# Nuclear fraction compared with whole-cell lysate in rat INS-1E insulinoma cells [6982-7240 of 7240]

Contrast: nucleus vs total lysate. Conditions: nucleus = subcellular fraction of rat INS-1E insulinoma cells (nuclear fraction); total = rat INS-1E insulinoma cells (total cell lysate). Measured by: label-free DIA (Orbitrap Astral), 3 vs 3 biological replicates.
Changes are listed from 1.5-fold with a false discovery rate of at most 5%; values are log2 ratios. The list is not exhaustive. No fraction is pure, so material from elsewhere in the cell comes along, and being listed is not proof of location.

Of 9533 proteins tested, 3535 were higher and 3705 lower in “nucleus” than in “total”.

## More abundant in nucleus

| gene | protein id | name | log2 fold change | consistent replicates |
| --- | --- | --- | --- | --- |
| Sulf2 | A0A8I6A3G4 | Extracellular sulfatase | +0.7 | 3/3 |
| Dync1li2 | Q62698 | Cytoplasmic dynein 1 light intermediate chain 2 | +0.7 | 3/3 |
| Ocln | Q6P6T5 | Occludin | +0.7 | 3/3 |
| Xaf1 | D3ZPQ3 | XIAP associated factor 1 | +0.7 | 3/3 |
| Egfr | A0A8I5ZQB9 | Receptor protein-tyrosine kinase | +0.7 | 3/3 |
| Slc22a23 | Q9QZG1 | Solute carrier family 22 member 23 | +0.7 | 3/3 |
| Usf3 | D4ABR5 | Upstream transcription factor family member 3 | +0.7 | 3/3 |
| Gramd1c | D4A135 | GRAM domain containing 1C | +0.7 | 3/3 |
| Med27 | A0A8I6A9B1 | Mediator of RNA polymerase II transcription subunit 27 | +0.7 | 3/3 |
| Tubgcp3 | A0A0G2JUU7 | Tubulin gamma complex component 3 | +0.7 | 3/3 |
| Slc26a11 | A0ABK0LZ72 | Solute carrier family 26 member 11 | +0.7 | 3/3 |
| Ercc6l2 | A0ABK0M9B1 | ERCC excision repair 6 like 2 | +0.7 | 3/3 |
| Fas | Q63199 | Tumor necrosis factor receptor superfamily member 6 | +0.7 | 3/3 |
| Ppp2r2b | P36877 | Serine/threonine-protein phosphatase 2A 55 kDa regulatory subunit B beta isoform | +0.7 | 3/3 |
| Sidt2 | D3ZEH5 | SID1 transmembrane family member 2 | +0.7 | 3/3 |
| Tmem255a | Q7TMP6 | Transmembrane protein 255A | +0.7 | 3/3 |
| Edn3 | P13207 | Endothelin-3 | +0.7 | 3/3 |
| Ift88 | A0A096MK92 | Intraflagellar transport 88 | +0.7 | 3/3 |
| Mrpl48 | A0A8I5Y9S3 | Mitochondrial ribosomal protein L48 | +0.7 | 3/3 |
| Taf12 | A0A0G2JZ70 | Transcription initiation factor TFIID subunit 12 | +0.7 | 3/3 |
| Zfp91 | F1MAJ8 | E3 ubiquitin-protein ligase ZFP91 | +0.7 | 3/3 |
| ENSRNOG00000070264 | A0A0G2JT20 | MIER family member 2 | +0.7 | 3/3 |
| Rtcb | Q6AYT3 | RNA-splicing ligase RtcB homolog | +0.7 | 3/3 |
| Grm2 | P31421 | Metabotropic glutamate receptor 2 | +0.7 | 3/3 |
| Mmp24 | Q99PW6 | Matrix metalloproteinase-24 | +0.7 | 3/3 |
| Ermap | D3Z9R6 | Zinc finger protein 691 | +0.7 | 3/3 |
| Pabpc1 | Q9EPH8 | Polyadenylate-binding protein 1 | +0.7 | 3/3 |
| Arpc2 | P85970 | Actin-related protein 2/3 complex subunit 2 | +0.7 | 3/3 |
| Bltp1 | F1LVK0 | Bridge-like lipid transfer protein family member 1 | +0.7 | 3/3 |
| Ap1b1 | A0A0G2K2V2 | AP complex subunit beta | +0.7 | 3/3 |
| Lonp2 | Q3MIB4 | Lon protease homolog 2, peroxisomal | +0.7 | 3/3 |
| Abtb1 | Q5XIU1 | Ankyrin repeat and BTB/POZ domain-containing protein 1 | +0.7 | 3/3 |
| A0ABK0LXE8 | A0ABK0LXE8 | Ig-like domain-containing protein | +0.7 | 3/3 |
| B3gnt2 | D3ZEF9 | Hexosyltransferase | +0.7 | 3/3 |
| Nme7 | Q9QXL7 | Nucleoside diphosphate kinase homolog 7 | +0.7 | 3/3 |
| Zbtb17 | F7FQA4 | Zinc finger and BTB domain-containing protein 17 | +0.7 | 3/3 |
| Metap1 | D3ZE72 | Methionine aminopeptidase | +0.7 | 3/3 |
| Lrrc8b | D4A758 | Leucine rich repeat containing 8 VRAC subunit B | +0.7 | 3/3 |
| B4galt1 | G3V722 | Beta-1,4-galactosyltransferase | +0.7 | 3/3 |
| Gpkow | G3V8Z3 | G-patch domain and KOW motifs-containing protein | +0.7 | 3/3 |
| Rbms1 | A0A8L2Q545 | RNA binding motif, single stranded interacting protein 1 | +0.7 | 3/3 |
| Vps37d | B2GV76 | VPS37D subunit of ESCRT-I | +0.7 | 2/2 |
| Larp4b | D3ZF45 | La ribonucleoprotein 4B | +0.7 | 3/3 |
| Cox6b1 | D3ZSB0 | Cytochrome c oxidase subunit 6B1 | +0.7 | 3/3 |
| Slco3a1 | A0A0G2K992 | Solute carrier organic anion transporter family member | +0.7 | 3/3 |
| Ptbp3 | Q9Z118 | Polypyrimidine tract-binding protein 3 | +0.7 | 3/3 |
| Nyap1 | D3ZDP7 | Neuronal tyrosine-phosphorylated phosphoinositide-3-kinase adaptor 1 | +0.7 | 3/3 |
| Tpm4 | P09495 | Tropomyosin alpha-4 chain | +0.7 | 3/3 |
| Mpp3 | O88954 | MAGUK p55 subfamily member 3 | +0.7 | 3/3 |
| Ifngr1 | F7FHZ1 | Interferon gamma receptor 1 | +0.7 | 3/3 |
| Eps8 | F1M3L7 | Epidermal growth factor receptor kinase substrate 8 | +0.7 | 3/3 |
| Glb1 | A0A8I6G4Z3 | Beta-galactosidase | +0.7 | 3/3 |
| Comtd1 | D3ZM21 | Catechol-O-methyltransferase domain containing 1 | +0.7 | 3/3 |
| Bri3 | Q5PPK1 | Membrane protein BRI3 | +0.7 | 3/3 |
| Rps24 | P62850 | Small ribosomal subunit protein eS24 | +0.7 | 3/3 |
| Med4 | Q561Q8 | Mediator of RNA polymerase II transcription subunit 4 | +0.7 | 3/3 |
| Q7TPL1 | Q7TPL1 | Ac1-163 | +0.7 | 3/3 |
| Larp1 | A0A8I6GJC3 | La ribonucleoprotein 1, translational regulator | +0.7 | 3/3 |
| Trpa1 | Q6RI86 | Transient receptor potential cation channel subfamily A member 1 | +0.7 | 3/3 |
| Ppp1r3f | A0A8I6AHW4 | Protein phosphatase 1, regulatory subunit 3F | +0.7 | 3/3 |
| Asic1 | P55926 | Acid-sensing ion channel 1 | +0.7 | 3/3 |
| Tubgcp5 | D4A2A9 | Gamma-tubulin complex component | +0.7 | 3/3 |
| Sec24c | A0A0G2K626 | SEC24 homolog C, COPII coat complex component | +0.7 | 3/3 |
| Cenatac | A0ABK0LI57 | Centrosomal AT-AC splicing factor | +0.7 | 3/3 |
| Lrrtm4 | B4F7C5 | Leucine-rich repeat transmembrane neuronal protein 4 | +0.7 | 3/3 |
| Adam23 | A0A8I6AMQ9 | ADAM metallopeptidase domain 23 | +0.7 | 3/3 |
| Nsun2 | D4A3S8 | tRNA (cytosine(34)-C(5))-methyltransferase | +0.7 | 3/3 |
| Dtx2 | A0A8I5ZTQ2 | E3 ubiquitin-protein ligase | +0.7 | 3/3 |
| Sdcbp | Q9JI92 | Syntenin-1 | +0.7 | 3/3 |
| Ccdc174 | Q5PQS7 | Coiled-coil domain-containing protein 174 | +0.7 | 3/3 |
| Ccnk | A1L1L5 | Cyclin-K | +0.7 | 3/3 |
| Notch1 | Q07008 | Neurogenic locus notch homolog protein 1 | +0.7 | 3/3 |
| Rab11fip1 | A0A0G2JYK2 | Rab11 family-interacting protein 1 | +0.7 | 3/3 |
| Epc1 | A0A8I6G2P8 | Enhancer of polycomb homolog | +0.6 | 3/3 |
| Ccnc | A0A8I5ZM04 | Cyclin-C | +0.6 | 3/3 |
| Sema4f | Q9Z143 | Semaphorin-4F | +0.6 | 3/3 |
| Lgr4 | Q9Z2H4 | Leucine-rich repeat-containing G-protein coupled receptor 4 | +0.6 | 3/3 |
| B3galt6 | D3ZQC1 | Hexosyltransferase | +0.6 | 3/3 |
| Srpk1 | Q4KLN3 | SRSF protein kinase 1 | +0.6 | 3/3 |
| Bivm | D4A204 | Basic, immunoglobulin-like variable motif containing | +0.6 | 3/3 |
| Gabrd | P18506 | Gamma-aminobutyric acid receptor subunit delta | +0.6 | 3/3 |
| Arhgef7 | A0A8I6AP31 | Rho guanine nucleotide exchange factor 7 | +0.6 | 3/3 |
| Rpl28l4 | A0ABK0LYR3 | Large ribosomal subunit protein eL28 | +0.6 | 3/3 |
| Csnk1e | A0A8I5ZZ88 | non-specific serine/threonine protein kinase | +0.6 | 3/3 |
| Kctd7 | B1WC97 | BTB/POZ domain-containing protein KCTD7 | +0.6 | 3/3 |
| Tspan4 | A0A8I5Y7S7 | Tetraspanin-4 | +0.6 | 3/3 |
| Galnt2 | D3ZFD2 | Polypeptide N-acetylgalactosaminyltransferase | +0.6 | 3/3 |
| Abcb8 | Q5RKI8 | Mitochondrial potassium channel ATP-binding subunit | +0.6 | 3/3 |
| Hdac11 | A0ABK0KYX2 | Histone deacetylase 11 | +0.6 | 3/3 |
| Fam193b | A0A8I6A731 | Family with sequence similarity 193, member B | +0.6 | 3/3 |
| Prkra | G3V7J2 | Interferon-inducible double-stranded RNA-dependent protein kinase activator A | +0.6 | 3/3 |
| Pomt2 | Q14U74 | Dolichyl-phosphate-mannose--protein mannosyltransferase | +0.6 | 3/3 |
| Ptk7 | A0A8I6AKN3 | Inactive tyrosine-protein kinase 7 | +0.6 | 3/3 |
| Slc11a2 | O54902 | Natural resistance-associated macrophage protein 2 | +0.6 | 3/3 |
| Kiaa0232 | A0A8I6A9Y3 | KIAA0232 homolog | +0.6 | 3/3 |
| Tfe3 | A0A8I5ZU56 | Transcription factor binding to IGHM enhancer 3 | +0.6 | 3/3 |
| Git2 | Q66H91 | ARF GTPase-activating protein GIT2 | +0.6 | 3/3 |
| Slc39a6 | Q4V887 | Zinc transporter ZIP6 | +0.6 | 3/3 |
| Esrp1 | A0A8I6AFU1 | Epithelial splicing regulatory protein 1 | +0.6 | 3/3 |
| Rps15 | P62845 | Small ribosomal subunit protein uS19 | +0.6 | 3/3 |
| Tmem190 | D4A5Y0 | Transmembrane protein 238 | +0.6 | 3/3 |
| Fbxl17l1 | A0ABK0LW38 | RIKEN cDNA B630019K06 gene | +0.6 | 3/3 |
| Entpd6 | Q9ER31 | Ectonucleoside triphosphate diphosphohydrolase 6 | +0.6 | 3/3 |
| Map3k1 | A0A8I6A5B8 | Mitogen-activated protein kinase kinase kinase 1 | +0.6 | 3/3 |
| Fgfr4 | Q498D6 | Fibroblast growth factor receptor 4 | +0.6 | 3/3 |
| Polr2k | A0ABK0LDU3 | RNA polymerase II, I and III subunit K | +0.6 | 3/3 |
| Phb1 | P67779 | Prohibitin 1 | +0.6 | 3/3 |
| Dlg3 | A0A096MJ42 | Discs large MAGUK scaffold protein 3 | +0.6 | 3/3 |
| Mrpl40 | P83565 | Large ribosomal subunit protein mL40 | +0.6 | 3/3 |
| Galnt18 | A0A8J8XFR5 | Polypeptide N-acetylgalactosaminyltransferase | +0.6 | 3/3 |
| Ankzf1 | A0A8L2QKJ1 | tRNA endonuclease ANKZF1 | +0.6 | 3/3 |
| Sf1 | A0A8I5ZQ56 | Splicing factor 1 | +0.6 | 3/3 |
| Rps19 | P17074 | Small ribosomal subunit protein eS19 | +0.6 | 3/3 |
| Mgat1 | Q09325 | Alpha-1,3-mannosyl-glycoprotein 2-beta-N-acetylglucosaminyltransferase | +0.6 | 3/3 |
| Nedd1 | D3ZAH3 | NEDD1 gamma-tubulin ring complex targeting factor | +0.6 | 3/3 |
| Bbx | A0A8I6ADK4 | BBX high mobility group box domain containing | +0.6 | 3/3 |
| Med6 | A0A8I6GLU7 | Mediator of RNA polymerase II transcription subunit 6 | +0.6 | 3/3 |
| Tet3 | A0ABK0M1W8 | Methylcytosine dioxygenase TET | +0.6 | 3/3 |
| Slc4a7 | Q9R1N3 | Sodium bicarbonate cotransporter 3 | +0.6 | 3/3 |
| Shfl | A0A8I6AM91 | Shiftless antiviral inhibitor of ribosomal frameshifting | +0.6 | 3/3 |
| Senp5 | D4A2S8 | SUMO specific peptidase 5 | +0.6 | 3/3 |
| Tet2 | D4AC33 | Methylcytosine dioxygenase TET | +0.6 | 3/3 |
| Itpr2 | A0ABK0L0M5 | Inositol 1,4,5-trisphosphate receptor | +0.6 | 3/3 |
| Grid1 | Q62640 | Glutamate receptor ionotropic, delta-1 | +0.6 | 3/3 |
| Tmem104 | D3ZU40 | Transmembrane protein 104 | +0.6 | 3/3 |
| Mcoln1 | A0A8I6AQ69 | Mucolipin TRP cation channel 1 | +0.6 | 3/3 |
| Btbd9 | Q5PQR3 | BTB/POZ domain-containing protein 9 | +0.6 | 3/3 |
| Xrn1 | D4ABN8 | 5'-3' exoribonuclease 1 | +0.6 | 3/3 |
| Clasp1 | A0A8I6AEZ5 | Cytoplasmic linker associated protein 1 | +0.6 | 3/3 |
| Zfp113 | A0A8I6GH34 | Zinc finger protein 3 | +0.6 | 3/3 |
| Rnf216 | A0ABK0L925 | Ring finger protein 216 | +0.6 | 3/3 |
| Adcy9 | M0R5U4 | Adenylate cyclase type 9 | +0.6 | 3/3 |
| Csnk1a1 | P97633 | Casein kinase I isoform alpha | +0.6 | 3/3 |
| Ap1m2 | A0A8Q5ZZY5 | AP-1 complex subunit mu-2 | +0.6 | 3/3 |
| Borcs6 | Q66H43 | BLOC-1-related complex subunit 6 | +0.6 | 3/3 |
| Gpsm2 | A0A8I6AGM3 | G-protein signaling modulator 2 | +0.6 | 3/3 |
| Stxbp1 | P61765 | Syntaxin-binding protein 1 | +0.6 | 3/3 |
| Samd10 | F1M2I9 | Sterile alpha motif domain containing 10 | +0.6 | 3/3 |
| Bst2 | Q811A2 | Bone marrow stromal antigen 2 | +0.6 | 3/3 |
| Kptn | A0ABK0LQC8 | KICSTOR complex protein kaptin | +0.6 | 3/3 |
| Lama5 | F1MAN8 | Laminin subunit alpha 5 | +0.6 | 3/3 |
| Tnfrsf11b | O08727 | Tumor necrosis factor receptor superfamily member 11B | +0.6 | 3/3 |
| Cdk9 | Q641Z4 | Cyclin-dependent kinase 9 | +0.6 | 3/3 |
| Smndc1 | A0A8L2R5L3 | Survival of motor neuron-related-splicing factor 30 | +0.6 | 3/3 |
| Tubg2 | A0A8I6A8A1 | Tubulin gamma chain | +0.6 | 3/3 |
| Adam22 | A0A8I6AMW2 | ADAM metallopeptidase domain 22 | +0.6 | 3/3 |
| Rab5c | B0BNK1 | small monomeric GTPase | +0.6 | 3/3 |
| Tmem185b | A0A8I6A9A9 | Transmembrane protein 185B | +0.6 | 3/3 |
| Acvr2a | P38444 | Activin receptor type-2A | +0.6 | 3/3 |
| Cbarp | F1MAS1 | CACN subunit beta associated regulatory protein | +0.6 | 3/3 |
| Heca | F1M590 | Hdc homolog, cell cycle regulator | +0.6 | 3/3 |
| Pwwp2b | F7FFV6 | PWWP domain containing 2B | +0.6 | 3/3 |
| Slc12a7 | A0A0G2K8S1 | Solute carrier family 12 member 7 | +0.6 | 3/3 |
| Serinc3 | Q5U2V2 | Serine incorporator 3 | +0.6 | 3/3 |
| Clcn7 | P51799 | H(+)/Cl(-) exchange transporter 7 | +0.6 | 3/3 |
| B4gat1 | D3ZHA1 | Beta-1,4-glucuronyltransferase 1 | +0.6 | 3/3 |
| Akap7 | Q6JP77 | A-kinase anchor protein 7 isoforms delta and gamma | +0.6 | 3/3 |
| Chlsn | Q5I0E3 | Cholesin | +0.6 | 3/3 |
| Jazf1 | A0ABK0LYB3 | JAZF zinc finger 1 | +0.6 | 3/3 |

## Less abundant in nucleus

| symbol | accession | description | log2 fold change | consistent replicates |
| --- | --- | --- | --- | --- |
| Slc35a2 | A0A8I6G5I8 | Solute carrier family 35 member A2 | -0.6 | 3/3 |
| Zc3hav1l | D3ZIC9 | Zinc finger CCCH-type containing, antiviral 1 like | -0.6 | 2/2 |
| Pgap1 | Q765A7 | GPI inositol-deacylase | -0.6 | 3/3 |
| Hivep2 | G3V7H8 | HIVEP zinc finger 2 | -0.6 | 2/2 |
| Pgap4 | Q5EB73 | GPI-N-acetylgalactosamine transferase PGAP4 | -0.6 | 3/3 |
| Cpe | P15087 | Carboxypeptidase E | -0.6 | 3/3 |
| Nfxl1 | A0ABK0M432 | Nuclear transcription factor, X-box binding-like 1 | -0.6 | 3/3 |
| Ldlrap1 | A0ABK0LGJ2 | Low density lipoprotein receptor adapter protein 1 | -0.6 | 3/3 |
| Tpst2 | A0ABK0L2X9 | Protein-tyrosine sulfotransferase | -0.6 | 3/3 |
| Rbis | A0A8I6AMX9 | Ribosomal biogenesis factor | -0.6 | 3/3 |
| Sigmar1 | Q9R0C9 | Sigma non-opioid intracellular receptor 1 | -0.6 | 3/3 |
| Rnf112 | O70418 | RING finger protein 112 | -0.6 | 3/3 |
| Man1b1 | B2GUY0 | Endoplasmic reticulum mannosyl-oligosaccharide 1,2-alpha-mannosidase | -0.6 | 3/3 |
| Nipal3 | A0A8I5YC77 | NIPA-like domain containing 3 | -0.6 | 3/3 |
| Hook2 | E9PTX3 | Hook microtubule-tethering protein 2 | -0.6 | 3/3 |
| Cdr2l | A0A8I6A1G1 | Cerebellar degeneration-related protein 2-like | -0.6 | 3/3 |
| Tmbim6 | A0A8I6AKW8 | Bax inhibitor 1 | -0.6 | 3/3 |
| Ap5m1 | Q499N2 | AP-5 complex subunit mu-1 | -0.6 | 3/3 |
| Vapb | Q9Z269 | Vesicle-associated membrane protein-associated protein B | -0.6 | 3/3 |
| Nek1 | D3ZB99 | non-specific serine/threonine protein kinase | -0.6 | 3/3 |
| Shc3 | G3V7V0 | SHC adaptor protein 3 | -0.6 | 3/3 |
| Atrip | D4A4M3 | ATR interacting protein | -0.6 | 3/3 |
| Sgsm3 | Q6P6R7 | Small G protein signaling modulator 3 | -0.6 | 3/3 |
| Gpr89b | A0A8I6AU33 | G protein-coupled receptor 89B | -0.6 | 3/3 |
| Edem3 | A0A8I6AKY3 | alpha-1,2-Mannosidase | -0.6 | 3/3 |
| Vps18 | B5DFJ4 | Vacuolar protein sorting-associated protein 18 homolog | -0.6 | 3/3 |
| Arsl | Q32KK0 | Steryl-sulfatase | -0.6 | 3/3 |
| Atp9b | D4ABB8 | Probable phospholipid-transporting ATPase IIB | -0.6 | 3/3 |
| Pdia6 | A0A8I5Y7R1 | Protein disulfide-isomerase A6 | -0.6 | 3/3 |
| Mink1 | F1LN69 | non-specific serine/threonine protein kinase | -0.6 | 3/3 |
| Paqr4 | Q568Z3 | Progestin and adipoQ receptor family member 4 | -0.6 | 3/3 |
| Arpc3 | B2GV73 | Actin-related protein 2/3 complex subunit 3 | -0.6 | 3/3 |
| Tmem62 | A0A8I6A4E5 | Transmembrane protein 62 | -0.6 | 3/3 |
| Nubpl | A0A8I6ARC8 | NUBP iron-sulfur cluster assembly factor like | -0.6 | 3/3 |
| Tlcd4 | D4AAE5 | TLC domain containing 4 | -0.6 | 3/3 |
| Traf6 | B5DF45 | TNF receptor-associated factor 6 | -0.6 | 3/3 |
| Fastkd5 | A0A8I6AAM0 | FAST kinase domains 5 | -0.6 | 3/3 |
| Atp5f1b | A0ABK0L609 | ATP synthase subunit beta | -0.6 | 3/3 |
| Per1 | Q8CHI5 | Period circadian protein homolog 1 | -0.6 | 3/3 |
| C20h6orf136 | A0ABK0LCS5 | Similar to human chromosome 6 open reading frame 136 | -0.6 | 3/3 |
| Sigirr | A0ABK0LEF1 | Single Ig and TIR domain containing | -0.6 | 3/3 |
| Vegfa | F1M6X1 | Vascular permeability factor | -0.6 | 3/3 |
| Fxn | M0RAK4 | Frataxin, mitochondrial | -0.6 | 3/3 |
| Lman1 | A0A0G2JXC1 | Lectin, mannose-binding, 1 | -0.6 | 3/3 |
| Vps16 | A6HQ90 | Vacuolar protein sorting-associated protein 16 homolog | -0.6 | 3/3 |
| Map1b | P15205 | Microtubule-associated protein 1B | -0.6 | 3/3 |
| Esyt2 | A0A8I6A660 | Extended synaptotagmin-2 | -0.6 | 3/3 |
| Camk2b | F1LUE2 | calcium/calmodulin-dependent protein kinase | -0.6 | 3/3 |
| Sel1l3 | A0A8I5YCG4 | SEL1L family member 3 | -0.6 | 3/3 |
| Msh6 | A0A1W2Q695 | DNA mismatch repair protein | -0.6 | 3/3 |
| Socs6 | D3ZS84 | Suppressor of cytokine signaling 6 | -0.6 | 3/3 |
| Rbl2 | O55081 | Retinoblastoma-like protein 2 | -0.6 | 3/3 |
| Parp12 | D4A3V3 | Protein mono-ADP-ribosyltransferase PARP12 | -0.6 | 3/3 |
| Gla | D3ZJF9 | Alpha-galactosidase | -0.6 | 3/3 |
| Adck2 | D3ZRE6 | NADH:ubiquinone oxidoreductase subunit B2 | -0.6 | 3/3 |
| Maob | P19643 | Amine oxidase [flavin-containing] B | -0.6 | 3/3 |
| Rad18 | A0JPN0 | E3 ubiquitin-protein ligase RAD18 | -0.6 | 3/3 |
| Mblac2 | D4A249 | Acyl-coenzyme A thioesterase MBLAC2 | -0.6 | 3/3 |
| Dnajb14 | A0A0G2JTM9 | DnaJ homolog subfamily B member 14 | -0.6 | 3/3 |
| Pitpnm2 | A0A8I6AUE0 | Phosphatidylinositol transfer protein, membrane-associated 2 | -0.6 | 3/3 |
| Apba2 | O35431 | Amyloid-beta A4 precursor protein-binding family A member 2 | -0.6 | 3/3 |
| Ksr2 | M0RBD3 | Kinase suppressor of ras 2 | -0.6 | 3/3 |
| Tmem167b | D3ZSX4 | Protein kish | -0.6 | 3/3 |
| Gna13 | Q6Q7Y5 | Guanine nucleotide-binding protein subunit alpha-13 | -0.6 | 3/3 |
| Lpcat2 | A0ABK0LFE3 | Lysophosphatidylcholine acyltransferase 2 | -0.6 | 3/3 |
| Rnf20 | D3ZYQ9 | E3 ubiquitin protein ligase | -0.6 | 3/3 |
| Paqr9 | A0ABK0LBD5 | Progestin and adipoQ receptor family member 9 | -0.6 | 2/2 |
| Camk2g | A0A8I6A5E2 | calcium/calmodulin-dependent protein kinase | -0.6 | 3/3 |
| Rnasek | A0A8I5ZM61 | BPTF-associated chromatin complex component 1 | -0.6 | 3/3 |
| Wdcp | A0A8I6A4H8 | WD repeat and coiled-coil-containing protein | -0.6 | 2/2 |
| Ttc21b | A0A8I6GBB8 | Tetratricopeptide repeat domain 21B | -0.6 | 3/3 |
| Mroh1 | A0A8I5Y774 | Maestro heat-like repeat family member 1 | -0.6 | 3/3 |
| Zranb3 | A0ABK0LPA2 | Zinc finger RANBP2-type containing 3 | -0.6 | 3/3 |
| Zmiz2 | A0A0G2JUU0 | Zinc finger, MIZ-type containing 2 | -0.6 | 3/3 |
| Evi5 | A0A8I5ZM01 | Ecotropic viral integration site 5 | -0.6 | 3/3 |
| Nme6 | O88426 | Nucleoside diphosphate kinase 6 | -0.6 | 3/3 |
| Tnfrsf1a | P22934 | Tumor necrosis factor receptor superfamily member 1A | -0.6 | 2/2 |
| Mfhas1 | A0A8I5ZRZ8 | Multifunctional ROCO family signaling regulator 1 | -0.6 | 3/3 |
| Stim2 | D4A5X1 | Stromal interaction molecule 2 | -0.6 | 3/3 |
| Pomk | Q4V8A9 | Protein O-mannose kinase | -0.6 | 3/3 |
| Slc29a3 | Q80WK7 | Equilibrative nucleoside transporter 3 | -0.6 | 3/3 |
| Ipp | A0A0G2JYR6 | Intracisternal A particle-promoted polypeptide | -0.6 | 3/3 |
| Sec11a | P42667 | Signal peptidase complex catalytic subunit SEC11A | -0.6 | 3/3 |
| Vti1a | Q9JI51 | Vesicle transport through interaction with t-SNAREs homolog 1A | -0.6 | 3/3 |
| Vamp4 | A0A096MJ99 | Vesicle-associated membrane protein 4 | -0.6 | 3/3 |
| Abhd2 | D4A7W1 | Monoacylglycerol lipase ABHD2 | -0.6 | 3/3 |
| Lipt2 | D3Z9Z2 | Octanoyl-[acyl-carrier-protein]:protein N-octanoyltransferase LIPT2, mitochondrial | -0.6 | 3/3 |
| Trip4 | A0A0G2K0P5 | Thyroid hormone receptor interactor 4 | -0.6 | 3/3 |
| Ermp1 | Q6UPR8 | Endoplasmic reticulum metallopeptidase 1 | -0.6 | 3/3 |
| Dnaja4 | Q4QR73 | DnaJ (Hsp40) homolog, subfamily A, member 4 | -0.6 | 3/3 |
| Ccnb1 | P30277 | G2/mitotic-specific cyclin-B1 | -0.6 | 3/3 |
| Mars2 | D4A9V7 | Methionine--tRNA ligase, mitochondrial | -0.6 | 3/3 |
| Mrps12 | A0ABK0M531 | Small ribosomal subunit protein uS12m | -0.6 | 3/3 |
| Antkmt | D4A1T7 | Adenine nucleotide translocase lysine methyltransferase | -0.6 | 3/3 |
| Trmt112 | B2RYS9 | Multifunctional methyltransferase subunit TRM112-like protein | -0.6 | 3/3 |
| Dnajc25 | F1LQT0 | DnaJ homolog subfamily C member 25 | -0.6 | 3/3 |
| Tmem168 | Q5PQM0 | Transmembrane protein 168 | -0.6 | 3/3 |
| Tecr | Q64232 | Very-long-chain enoyl-CoA reductase | -0.6 | 3/3 |
| Strap | Q5XIG8 | Serine-threonine kinase receptor-associated protein | -0.6 | 3/3 |
| Cpt1c | F1LN46 | Palmitoyl thioesterase CPT1C | -0.6 | 3/3 |